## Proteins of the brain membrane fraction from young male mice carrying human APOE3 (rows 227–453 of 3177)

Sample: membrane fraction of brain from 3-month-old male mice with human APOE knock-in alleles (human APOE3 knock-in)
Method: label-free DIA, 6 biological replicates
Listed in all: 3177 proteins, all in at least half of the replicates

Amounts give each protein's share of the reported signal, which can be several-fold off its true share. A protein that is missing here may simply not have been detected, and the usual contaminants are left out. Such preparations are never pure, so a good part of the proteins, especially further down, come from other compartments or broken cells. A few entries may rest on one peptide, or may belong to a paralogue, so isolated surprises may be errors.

rank	symbol	share (%)	usual location
227	Cycs	0.073	mitochondrion
228	Tmem65	0.073	cell membrane and mitochondrion
229	Tnr	0.073	secreted and extracellular space
230	Apoo	0.073	mitochondrion and endoplasmic reticulum
231	Add1	0.072	cytoplasm and cytoskeleton
232	Napg	0.072	membrane and Golgi
233	Hspa9	0.072	mitochondrion and nucleus
234	Atp5me	0.072	mitochondrion
235	Map1lc3a	0.071	endomembrane system and cytoplasmic vesicle
236	Srsf3	0.071	nucleus and cytoplasm
237	Atp2b4	0.071	membrane and cell projection
238	Ndufc2	0.071	mitochondrion
239	Ndufs2	0.071	mitochondrion
240	Got1	0.071	cytoplasm
241	Sncb	0.07	cytoplasm
242	Sh3gl2	0.07	cytoplasm and membrane
243	Ndufv1	0.07	mitochondrion
244	Hnrnpa1	0.07	nucleus and cytoplasm
245	Cpne6	0.07	cytoplasm and cell membrane
246	Uqcrq	0.07	mitochondrion
247	Slc4a4	0.07	basolateral cell membrane and cell membrane
248	Ndufb4	0.069	mitochondrion
249	Pgk1	0.069	cytoplasm and cytosol
250	Septin3	0.069	cytoplasm and cytoskeleton
251	Tufm	0.069	mitochondrion
252	Mtch2	0.068	mitochondrion
253	Ndufa7	0.068	mitochondrion
254	Dnm3	0.067	cytoplasm and cytoskeleton
255	Pfn2	0.067	cytoplasm and cytoskeleton
256	Arf3	0.067	Golgi and cytoplasm
257	Pebp1	0.067	cytoplasm
258	Aldoc	0.067	
259	Ap2s1	0.067	cell membrane and membrane
260	Pbrm1	0.067	nucleus
261	Dnm2	0.066	cytoplasm and cytoskeleton
262	Map2	0.066	cytoplasm and cytoskeleton
263	Septin5	0.066	cytoplasm and cytoskeleton
264	Rpl3	0.066	nucleus and nucleolus
265	Capzb	0.066	cytoplasm and cytoskeleton
266	Gpd2	0.065	mitochondrion
267	Eno2	0.065	cytoplasm and cell membrane
268	Cfl1	0.063	nucleus and cytoplasm
269	Igsf8	0.063	cell membrane
270	Myo5a	0.062	
271	Palm	0.062	cell membrane and cell projection
272	Ndufb6	0.062	mitochondrion
273	Septin4	0.062	cytoplasm and cell projection
274	Nipsnap1	0.062	mitochondrion
275	Hnrnpd	0.062	nucleus and cytoplasm
276	Fh	0.062	mitochondrion and cytoplasm
277	Sv2b	0.062	cytoplasmic vesicle and secretory vesicle
278	Epb41l3	0.062	cytoplasm and cytoskeleton
279	Slc25a13	0.061	mitochondrion
280	Ahcyl1	0.061	endoplasmic reticulum and cytoplasm
281	Auh	0.061	mitochondrion
282	Mtnd5	0.061	mitochondrion
283	Fus	0.06	nucleus
284	Arpc4	0.06	cytoplasm and cytoskeleton
285	Pgrmc1	0.06	microsome membrane and endoplasmic reticulum
286	Atp6v0c	0.06	cytoplasmic vesicle and clathrin-coated vesicle membrane
287	Syt5	0.06	cytoplasmic vesicle and secretory vesicle
288	Atp6v1b1	0.059	apical cell membrane and basolateral cell membrane
289	Sfxn5	0.059	mitochondrion
290	Gnaz	0.059	membrane
291	Atp6v1h	0.058	cytoplasmic vesicle and clathrin-coated vesicle membrane
292	Rpl27a	0.058	cytoplasm
293	Nfasc	0.058	cell membrane
294	Cplx1	0.058	cytoplasm and cytosol
295	Nme1	0.058	cytoplasm and nucleus
296	Suclg1	0.058	mitochondrion
297	Prkcg	0.058	cytoplasm and perinuclear region
298	Plec	0.058	cytoplasm and cytoskeleton
299	Septin6	0.057	cytoplasm and cytoskeleton
300	Rab7a	0.057	cytoplasmic vesicle and phagosome membrane
301	Anxa6	0.057	cytoplasm and melanosome
302	Rab2a	0.057	endoplasmic reticulum and melanosome
303	Hspa5	0.057	endoplasmic reticulum and melanosome
304	Prdx2	0.057	cytoplasm
305	Crmp1	0.056	cytoplasm and cytoskeleton
306	Pak1	0.056	cytoplasm and cell junction
307	Ndufs4	0.056	mitochondrion
308	Map1b	0.056	cytoplasm and cytoskeleton
309	Dlg4	0.056	cell membrane and postsynaptic density
310	Vapa	0.056	endoplasmic reticulum and cell membrane
311	Tubb2b	0.055	cytoplasm and cytoskeleton
312	Ptprz1	0.055	cell membrane and secreted
313	Ndufa2	0.055	mitochondrion
314	Atp2a2	0.054	endoplasmic reticulum and sarcoplasmic reticulum membrane
315	Ndufs8	0.054	mitochondrion
316	Tpi1	0.054	cytoplasm
317	Sfxn1	0.054	mitochondrion
318	Amph	0.054	cytoplasmic vesicle and secretory vesicle
319	Idh3g	0.053	mitochondrion
320	Bin1	0.053	nucleus and cytoplasm
321	Syt2	0.053	cytoplasmic vesicle and secretory vesicle
322	Rab11b	0.052	recycling endosome membrane and cytoplasmic vesicle
323	Ndufb3	0.052	mitochondrion
324	Prdx3	0.052	mitochondrion and cytoplasm
325	Ndufa6	0.052	mitochondrion
326	Septin8	0.052	cytoplasm and cytoskeleton
327	Snap91	0.051	cell membrane and membrane
328	Lgi1	0.051	secreted and synapse
329	Necap1	0.051	cytoplasmic vesicle and clathrin-coated vesicle membrane
330	Sucla2	0.051	mitochondrion
331	Sirpa	0.051	membrane
332	Scamp5	0.051	cell membrane and Golgi
333	Myl6	0.051	
334	Ndufa11	0.051	mitochondrion
335	Ywhaq	0.051	cytoplasm
336	Bcas1	0.05	cytoplasm
337	Ddx5	0.05	nucleus and nucleolus
338	Cyfip2	0.05	cytoplasm and nucleus
339	Bcan	0.05	secreted and extracellular space
340	Gls	0.05	mitochondrion and cytoplasm
341	Pura	0.05	nucleus
342	Atp5mk	0.05	mitochondrion
343	Cdc42	0.05	cell membrane and midbody
344	Add2	0.05	cytoplasm and cytoskeleton
345	Dpp6	0.05	cell membrane
346	Rala	0.05	cell membrane and cleavage furrow
347	Ppp2r1a	0.05	cytoplasm and nucleus
348	Prdx1	0.049	cytoplasm
349	Tomm70	0.049	mitochondrion
350	Uqcr10	0.049	mitochondrion
351	Hspa2	0.048	cytoplasm and cytoskeleton
352	Negr1	0.048	cell membrane
353	Slc2a3	0.048	cell membrane and perikaryon
354	Ak1	0.048	cytoplasm
355	H2az1	0.048	nucleus and chromosome
356	Hp1bp3	0.048	nucleus and chromosome
357	Hepacam	0.047	cytoplasm and cell membrane
358	Dpysl3	0.047	cytoplasm and cell projection
359	Kras	0.047	cell membrane and endomembrane system
360	Rpl22	0.047	cytoplasm
361	Rab3c	0.046	cell membrane
362	Rpsa	0.046	cell membrane and cytoplasm
363	Rufy3	0.046	cytoplasm and endomembrane system
364	H2bc21	0.046	nucleus and chromosome
365	Rab14	0.046	recycling endosome and early endosome membrane
366	Mcu	0.045	mitochondrion
367	Synpo	0.045	cytoplasm and cytoskeleton
368	Eif4a2	0.045	
369	Myh10	0.045	cell projection and lamellipodium
370	Opa1	0.045	mitochondrion
371	Myl4	0.045	
372	Gna11	0.045	cell membrane and cytoplasm
373	Fxyd6	0.045	cell membrane
374	Pdia3	0.045	endoplasmic reticulum and melanosome
375	Cadm2	0.044	cell membrane and synapse
376	Pllp	0.044	membrane and cell membrane
377	Slc2a1	0.044	cell membrane and photoreceptor inner segment
378	Septin11	0.044	cytoplasm and cytoskeleton
379	Ndrg2	0.044	cytoplasm and perinuclear region
380	Rhoa	0.043	cell membrane and cytoplasm
381	Camk2g	0.043	sarcoplasmic reticulum membrane
382	Rab5a	0.043	cell membrane and early endosome membrane
383	Rab27b	0.043	membrane and late endosome
384	Atp6v1g2	0.043	melanosome and cytoplasmic vesicle
385	Hadhb	0.043	mitochondrion and endoplasmic reticulum
386	Ube2n	0.043	nucleus and cytoplasm
387	Sod1	0.042	cytoplasm and nucleus
388	Hpcal1	0.042	membrane
389	Prkar2b	0.042	cytoplasm and cell membrane
390	Nipsnap2	0.042	mitochondrion and cytoplasm
391	Grm3	0.042	cell membrane
392	Ttyh1	0.042	cell membrane
393	Ncald	0.042	
394	Hspa12a	0.042	cytoplasm and nucleus
395	Aldh5a1	0.042	mitochondrion
396	Camk2d	0.042	cell membrane and sarcolemma
397	Calr	0.042	endoplasmic reticulum and cytoplasm
398	Prkcb	0.042	cytoplasm and nucleus
399	Rpl13	0.041	cytoplasm
400	Bsn	0.041	cytoplasm and presynaptic active zone
401	Atp5pf	0.041	mitochondrion
402	Rpl7	0.041	cytoplasm
403	Rps10	0.041	cytoplasm and nucleus
404	Slc8a2	0.041	cell membrane and basolateral cell membrane
405	Rplp1	0.04	
406	Ndufb9	0.04	mitochondrion
407	Hadha	0.04	mitochondrion
408	Hnrnpc	0.04	nucleus
409	Rap2b	0.04	recycling endosome membrane
410	Snca	0.04	cytoplasm and membrane
411	Dynll2	0.04	cytoplasm and cytoskeleton
412	Atp6v1c1	0.04	cytoplasmic vesicle and secretory vesicle
413	Ckap5	0.039	cytoplasm and cytoskeleton
414	Rab6b	0.039	Golgi and endoplasmic reticulum
415	Dync1h1	0.039	cytoplasm and cytoskeleton
416	Rps18	0.039	cytoplasm
417	Acot7	0.039	cytoplasm and cytosol
418	Actr3	0.039	cytoplasm and cytoskeleton
419	Gdi1	0.039	cytoplasm and Golgi
420	Letm1	0.039	mitochondrion
421	Arhgdia	0.039	cytoplasm
422	Aak1	0.039	cell membrane and membrane
423	Canx	0.038	endoplasmic reticulum and mitochondrion
424	Pc	0.038	mitochondrion
425	Tmem33	0.038	endoplasmic reticulum and melanosome
426	Hsp90b1	0.038	endoplasmic reticulum and sarcoplasmic reticulum lumen
427	Gdi2	0.038	cytoplasm and membrane
428	Ldha	0.038	cytoplasm
429	Ndufs6	0.038	mitochondrion
430	Itpr1	0.037	endoplasmic reticulum and cytoplasmic vesicle
431	Ndufa1	0.037	mitochondrion
432	Dbn1	0.037	cytoplasm and cell projection
433	Prdx6	0.037	cytoplasm and lysosome
434	Atp1b3	0.037	apical cell membrane and basolateral cell membrane
435	Psip1	0.037	nucleus
436	Cadm4	0.037	membrane
437	Arpc5l	0.037	cytoplasm and cytoskeleton
438	Kcna1	0.037	cell membrane and cell projection
439	Fau	0.037	nucleus and cytoplasm
440	Crtac1	0.036	secreted and extracellular space
441	Matr3	0.036	nucleus
442	Mtcl3	0.036	membrane
443	Baiap2	0.036	cytoplasm and membrane
444	Calb1	0.036	
445	Gdap1l1	0.036	
446	Fkbp1a	0.036	cytoplasm and cytosol
447	Anxa5	0.036	
448	Rpl14	0.036	cytoplasm
449	Stx12	0.036	endosome membrane and Golgi
450	Rps7	0.036	cytoplasm and cytoskeleton
451	Gstp1	0.035	cytoplasm and mitochondrion
452	Mtnd4	0.035	mitochondrion
453	Gria2	0.035	cell membrane and postsynaptic cell membrane